Title: DAG1 (Peptidase S72 domain-containing protein), Cavia porcellus

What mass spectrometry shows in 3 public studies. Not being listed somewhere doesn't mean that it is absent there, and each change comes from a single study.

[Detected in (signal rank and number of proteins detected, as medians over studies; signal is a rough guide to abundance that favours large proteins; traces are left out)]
sclera: rank 930 of 6100 (1 study)
choroid: rank 1300 of 6700 (1 study)
cochlea: rank 660 of 1300 (1 study)
retina: rank 3000 of 6600 (1 study)

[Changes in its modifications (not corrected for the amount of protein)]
S810 phosphorylation (XP_005006708.1): left ventricle free wall of guinea pig hearts | aortic constriction plus isoproterenol heart failure vs sham control | 1.4-fold higher (n=4)